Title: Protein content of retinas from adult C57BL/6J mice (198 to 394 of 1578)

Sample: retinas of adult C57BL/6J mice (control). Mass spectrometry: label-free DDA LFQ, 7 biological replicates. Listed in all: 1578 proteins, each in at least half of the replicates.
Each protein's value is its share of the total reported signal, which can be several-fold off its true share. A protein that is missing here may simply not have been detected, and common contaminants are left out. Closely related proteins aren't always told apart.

rank,gene name,name,abundance (%),seen in
198,Cox6b1,Cytochrome c oxidase subunit 6B1,0.055,7/7
199,Atp6v0d1,V-type proton ATPase subunit d 1,0.055,7/7
200,Ddah2,Putative hydrolase DDAH2,0.054,7/7
201,Tubb3,Tubulin beta-3 chain,0.054,7/7
202,Rab3a,Ras-related protein Rab-3A,0.053,7/7
203,Map2,Microtubule-associated protein 2,0.053,7/7
204,Cox4i1,"Cytochrome c oxidase subunit 4 isoform 1, mitochondrial",0.052,7/7
205,Srsf4,Serine/arginine-rich splicing factor 4,0.051,7/7
206,Rps28,Small ribosomal subunit protein eS28,0.051,6/7
207,Ctnna1,Catenin alpha-1,0.051,7/7
208,Sucla2,"Succinate--CoA ligase [ADP-forming] subunit beta, mitochondrial",0.051,7/7
209,Anp32a,Acidic leucine-rich nuclear phosphoprotein 32 family member A,0.05,7/7
210,Ckmt1,"Creatine kinase U-type, mitochondrial",0.049,7/7
211,Add1,Alpha-adducin,0.049,7/7
212,Syt1,Synaptotagmin-1,0.048,7/7
213,Fkbp1a,Peptidyl-prolyl cis-trans isomerase FKBP1A,0.047,7/7
214,Eif4a2,Eukaryotic initiation factor 4A-II,0.047,7/7
215,Synpr,Synaptoporin,0.047,7/7
216,Rps12,Small ribosomal subunit protein eS12,0.047,7/7
217,Cct2,T-complex protein 1 subunit beta,0.047,7/7
218,Stmn1,Stathmin,0.046,7/7
219,Rpl7,Large ribosomal subunit protein uL30,0.046,7/7
220,Cngb1,Cyclic nucleotide-gated channel beta-1,0.046,7/7
221,Hspa1a/Hspa1b,Heat shock 70 kDa protein 1A,0.046,7/7
222,Syp,Synaptophysin,0.046,7/7
223,Cct7,T-complex protein 1 subunit eta,0.046,7/7
224,Cbr1,Carbonyl reductase [NADPH] 1,0.046,7/7
225,Pdhb,"Pyruvate dehydrogenase E1 component subunit beta, mitochondrial",0.046,7/7
226,Hdgf,Hepatoma-derived growth factor,0.045,7/7
227,Bsg,Basigin,0.045,7/7
228,Slmap,Sarcolemmal membrane-associated protein,0.045,7/7
229,Gstm1,Glutathione S-transferase Mu 1,0.045,7/7
230,Prkar2a,cAMP-dependent protein kinase type II-alpha regulatory subunit,0.045,7/7
231,Rho,Rhodopsin,0.045,7/7
232,Myl1,"Myosin light chain 1/3, skeletal muscle isoform",0.044,6/7
233,Hp1bp3,Heterochromatin protein 1-binding protein 3,0.044,7/7
234,Syn1,Synapsin-1,0.043,7/7
235,Ctnnb1,Catenin beta-1,0.043,7/7
236,Scrn1,Secernin-1,0.043,7/7
237,Atp5me,"ATP synthase F(0) complex subunit e, mitochondrial",0.043,7/7
238,Phb1,Prohibitin 1,0.043,7/7
239,Hnrnpul2,Heterogeneous nuclear ribonucleoprotein U-like protein 2,0.043,7/7
240,Dpysl4,Dihydropyrimidinase-related protein 4,0.043,7/7
241,Cbx3,Chromobox protein homolog 3,0.042,7/7
242,Crygb,Gamma-crystallin B,0.042,7/7
243,Cirbp,Cold-inducible RNA-binding protein,0.041,7/7
244,Ddx5,Probable ATP-dependent RNA helicase DDX5,0.041,7/7
245,Akr1a1,Aldo-keto reductase family 1 member A1,0.041,7/7
246,Slc6a11,Sodium- and chloride-dependent GABA transporter 3,0.041,7/7
247,Slc25a12,"Electrogenic aspartate/glutamate antiporter SLC25A12, mitochondrial",0.04,7/7
248,Nono,Non-POU domain-containing octamer-binding protein,0.04,7/7
249,Immt,MICOS complex subunit Mic60,0.04,7/7
250,Hmga1,High mobility group protein HMG-I/HMG-Y,0.04,7/7
251,Sfxn3,Sideroflexin-3,0.04,7/7
252,Dynlrb1,Dynein light chain roadblock-type 1,0.04,7/7
253,Map1b,Microtubule-associated protein 1B,0.04,7/7
254,Sod1,Superoxide dismutase [Cu-Zn],0.039,7/7
255,Nutf2,Nuclear transport factor 2,0.039,7/7
256,Uchl1,Ubiquitin carboxyl-terminal hydrolase isozyme L1,0.039,7/7
257,Myef2,Myelin expression factor 2,0.039,7/7
258,Purb,Transcriptional regulator protein Pur-beta,0.038,7/7
259,Hnrnpa3,Heterogeneous nuclear ribonucleoprotein A3,0.038,7/7
260,Psma5,Proteasome subunit alpha type-5,0.038,7/7
261,Rs1,Retinoschisin,0.038,7/7
262,Mpp2,MAGUK p55 subfamily member 2,0.038,7/7
263,Ap2a2,AP-2 complex subunit alpha-2,0.037,7/7
264,Rpsa,Small ribosomal subunit protein uS2,0.037,7/7
265,Syngr1,Synaptogyrin-1,0.037,7/7
266,Tmsb10,Thymosin beta-10,0.036,7/7
267,Cadm2,Cell adhesion molecule 2,0.036,7/7
268,Ina,Alpha-internexin,0.036,7/7
269,Rpl18,Large ribosomal subunit protein eL18,0.036,7/7
270,Psmb6,Proteasome subunit beta type-6,0.035,7/7
271,Crmp1,Dihydropyrimidinase-related protein 1,0.035,7/7
272,Ap1b1,AP-1 complex subunit beta-1,0.035,7/7
273,Slc32a1,Vesicular inhibitory amino acid transporter,0.035,7/7
274,Cplx3,Complexin-3,0.035,7/7
275,Ube2n,Ubiquitin-conjugating enzyme E2 N,0.035,7/7
276,Pcp4,Calmodulin regulator protein PCP4,0.035,7/7
277,Tf,Serotransferrin,0.034,7/7
278,Impg1,Interphotoreceptor matrix proteoglycan 1,0.034,7/7
279,Elavl1,ELAV-like protein 1,0.034,7/7
280,Srsf1,Serine/arginine-rich splicing factor 1,0.034,7/7
281,Atp1b1,Sodium/potassium-transporting ATPase subunit beta-1,0.034,7/7
282,Nipsnap2,Protein NipSnap homolog 2,0.034,7/7
283,Cryab,Alpha-crystallin B chain,0.034,7/7
284,Esd,S-formylglutathione hydrolase,0.034,7/7
285,Spr,Sepiapterin reductase,0.033,7/7
286,Cisd1,CDGSH iron-sulfur domain-containing protein 1,0.033,7/7
287,Rtn4,Reticulon-4,0.033,7/7
288,Ndufa2,NADH dehydrogenase [ubiquinone] 1 alpha subcomplex subunit 2,0.033,7/7
289,Ndrg2,Protein NDRG2,0.033,7/7
290,Canx,Calnexin,0.033,7/7
291,Matr3,Matrin-3,0.033,7/7
292,Slc25a11,Mitochondrial 2-oxoglutarate/malate carrier protein,0.033,7/7
293,Rhoa,Transforming protein RhoA,0.033,7/7
294,Tardbp,TAR DNA-binding protein 43,0.032,7/7
295,Ube2v2,Ubiquitin-conjugating enzyme E2 variant 2,0.032,7/7
296,Uqcrfs1,"Cytochrome b-c1 complex subunit Rieske, mitochondrial",0.032,7/7
297,Pdxk,Pyridoxal kinase,0.032,7/7
298,Unc119,Protein unc-119 homolog A,0.032,7/7
299,Dld,"Dihydrolipoyl dehydrogenase, mitochondrial",0.031,7/7
300,Rpl12,Large ribosomal subunit protein uL11,0.031,7/7
301,Dhx9,ATP-dependent RNA helicase A,0.031,7/7
302,Pgm1,Phosphoglucomutase-1,0.031,7/7
303,Nme1,Nucleoside diphosphate kinase A,0.03,7/7
304,Erh,Enhancer of rudimentary homolog,0.03,6/7
305,Mapk1,Mitogen-activated protein kinase 1,0.03,7/7
306,Mecp2,Methyl-CpG-binding protein 2,0.03,7/7
307,Map6,Microtubule-associated protein 6,0.03,7/7
308,Pdha1,"Pyruvate dehydrogenase E1 component subunit alpha, somatic form, mitochondrial",0.03,7/7
309,Qdpr,Dihydropteridine reductase,0.03,7/7
310,Glud1,"Glutamate dehydrogenase 1, mitochondrial",0.03,7/7
311,Rpl27a,Large ribosomal subunit protein uL15,0.03,7/7
312,Pcbp3,Poly(rC)-binding protein 3,0.029,7/7
313,Ddt,D-dopachrome decarboxylase,0.029,7/7
314,Rpl6,Large ribosomal subunit protein eL6,0.029,7/7
315,Dbi,Acyl-CoA-binding protein,0.029,7/7
316,Fam169a,Soluble lamin-associated protein of 75 kDa,0.029,7/7
317,Ube2m,NEDD8-conjugating enzyme Ubc12,0.029,7/7
318,Gdi2,Rab GDP dissociation inhibitor beta,0.029,7/7
319,Idh1,Isocitrate dehydrogenase [NADP] cytoplasmic,0.029,7/7
320,Gnb3,Guanine nucleotide-binding protein G(I)/G(S)/G(T) subunit beta-3,0.028,7/7
321,Cnga1,Cyclic nucleotide-gated channel alpha-1,0.028,7/7
322,Snrpa,U1 small nuclear ribonucleoprotein A,0.028,7/7
323,Ppa1,Inorganic pyrophosphatase,0.028,7/7
324,Rnps1,RNA-binding protein with serine-rich domain 1,0.028,7/7
325,Crygd/Cryge/Crygf,Gamma-crystallin D,0.028,6/7
326,Camk2d,Calcium/calmodulin-dependent protein kinase type II subunit delta,0.027,7/7
327,Tmsb4x,Thymosin beta-4,0.027,7/7
328,Prkcsh,Glucosidase 2 subunit beta,0.027,7/7
329,Ap2m1,AP-2 complex subunit mu,0.027,7/7
330,Cct6a,T-complex protein 1 subunit zeta,0.026,7/7
331,Hsd17b4,Peroxisomal multifunctional enzyme type 2,0.026,7/7
332,Ahcyl2,Putative adenosylhomocysteinase 3,0.026,7/7
333,Ptma,Prothymosin alpha,0.026,7/7
334,Tcp1,T-complex protein 1 subunit alpha,0.026,7/7
335,Bpnt1,"3'(2'),5'-bisphosphate nucleotidase 1",0.026,7/7
336,Ncl,Nucleolin,0.026,7/7
337,Aldh3a1,"Aldehyde dehydrogenase, dimeric NADP-preferring",0.025,7/7
338,Sarnp,SAP domain-containing ribonucleoprotein,0.025,7/7
339,Cand1,Cullin-associated NEDD8-dissociated protein 1,0.025,7/7
340,Rexo2,"Oligoribonuclease, mitochondrial",0.025,7/7
341,Lin7c,Protein lin-7 homolog C,0.025,6/7
342,Fau,Ubiquitin-like FUBI-ribosomal protein eS30 fusion protein,0.025,7/7
343,Amph,Amphiphysin,0.025,7/7
344,Myl6,Myosin light polypeptide 6,0.024,7/7
345,Anxa5,Annexin A5,0.024,7/7
346,Vat1,Synaptic vesicle membrane protein VAT-1 homolog,0.024,7/7
347,Mtco2,Cytochrome c oxidase subunit 2,0.024,7/7
348,Slc25a22,Mitochondrial glutamate carrier 1,0.024,7/7
349,Ak1,Adenylate kinase isoenzyme 1,0.024,7/7
350,Snrpd2,Small nuclear ribonucleoprotein Sm D2,0.024,7/7
351,Cyb5b,Cytochrome b5 type B,0.024,7/7
352,Anxa1,Annexin A1,0.024,7/7
353,Hnrnpr,Heterogeneous nuclear ribonucleoprotein Q,0.024,7/7
354,Chchd3,MICOS complex subunit Mic19,0.023,7/7
355,Eef1g,Elongation factor 1-gamma,0.023,7/7
356,Capza2,F-actin-capping protein subunit alpha-2,0.023,7/7
357,Atp6v1h,V-type proton ATPase subunit H,0.023,7/7
358,Lmna,Prelamin-A/C,0.023,7/7
359,Vdac3,Non-selective voltage-gated ion channel VDAC3,0.023,7/7
360,Atp5pf,"ATP synthase peripheral stalk subunit F6, mitochondrial",0.023,7/7
361,Trim28,Transcription intermediary factor 1-beta,0.023,7/7
362,Wdr1,WD repeat-containing protein 1,0.023,7/7
363,Dnah2,Dynein axonemal heavy chain 2,0.022,6/7
364,Srsf3,Serine/arginine-rich splicing factor 3,0.022,7/7
365,Stip1,Stress-induced-phosphoprotein 1,0.022,7/7
366,Septin8,Septin-8,0.022,7/7
367,Hspa4,Heat shock 70 kDa protein 4,0.022,7/7
368,Ndufa7,NADH dehydrogenase [ubiquinone] 1 alpha subcomplex subunit 7,0.022,7/7
369,Ap2b1,AP-2 complex subunit beta,0.022,7/7
370,Tceal3/Tceal5,Transcription elongation factor A protein-like 3,0.022,7/7
371,Synj1,Synaptojanin-1,0.022,7/7
372,Slc17a7,Vesicular glutamate transporter 1,0.022,7/7
373,Api5,Apoptosis inhibitor 5,0.022,7/7
374,Tufm,"Elongation factor Tu, mitochondrial",0.022,7/7
375,Sin3a,Paired amphipathic helix protein Sin3a,0.022,7/7
376,Rps11,Small ribosomal subunit protein uS17,0.021,7/7
377,Palm,Paralemmin-1,0.021,7/7
378,Stx3,Syntaxin-3,0.021,7/7
379,Pgrmc1,Membrane-associated progesterone receptor component 1,0.021,6/7
380,Nrcam,Neuronal cell adhesion molecule,0.021,7/7
381,Cct3,T-complex protein 1 subunit gamma,0.021,7/7
382,Rdh12,Retinol dehydrogenase 12,0.021,7/7
383,Rps19,Small ribosomal subunit protein eS19,0.021,7/7
384,G6pdx,Glucose-6-phosphate 1-dehydrogenase X,0.021,7/7
385,Npepps,Puromycin-sensitive aminopeptidase,0.021,7/7
386,Impa1,Inositol monophosphatase 1,0.021,7/7
387,Kpnb1,Importin subunit beta-1,0.021,7/7
388,Ndufs6,"NADH dehydrogenase [ubiquinone] iron-sulfur protein 6, mitochondrial",0.02,7/7
389,Dctn2,Dynactin subunit 2,0.02,7/7
390,Rgs9bp,Regulator of G-protein signaling 9-binding protein,0.02,7/7
391,Acadm,"Medium-chain specific acyl-CoA dehydrogenase, mitochondrial",0.02,7/7
392,Osbpl1a,Oxysterol-binding protein-related protein 1,0.02,7/7
393,Fkbp4,Peptidyl-prolyl cis-trans isomerase FKBP4,0.02,7/7
394,Syngr3,Synaptogyrin-3,0.019,7/7